# Clmp – CXADR-like membrane protein in Rattus norvegicus [Q8K1G0]

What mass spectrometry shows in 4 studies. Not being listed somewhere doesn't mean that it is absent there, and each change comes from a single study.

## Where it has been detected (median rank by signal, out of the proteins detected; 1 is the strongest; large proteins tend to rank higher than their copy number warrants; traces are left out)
  bone marrow mesenchymal stromal cells; #3600 of 7300 (1 study)

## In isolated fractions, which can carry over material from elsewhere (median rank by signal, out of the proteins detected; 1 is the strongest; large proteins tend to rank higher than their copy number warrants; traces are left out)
  L6 myoblasts, membranes; #510 of 6200 (1 study)

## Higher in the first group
  neonatal rat ventricular myocytes in culture; Tbx18 transduction vs GFP transduction: 1.3x (n=5)

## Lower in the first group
  hippocampus of 8.5-month-old male rats; NHE6 knockout vs wild type: 1.3x (n=7)
  membrane-enriched fraction of rat L6 myoblast cell line differentiated into myotubes; 1 day of differentiation vs undifferentiated myoblasts: 1.5x (n=3)
  membrane-enriched fraction of rat L6 myoblast cell line differentiated into myotubes; 3 days of differentiation vs undifferentiated myoblasts: 2.1x (n=3)
  membrane-enriched fraction of rat L6 myoblast cell line differentiated into myotubes; 7-day myotubes vs undifferentiated myoblasts: 2.5x (n=3)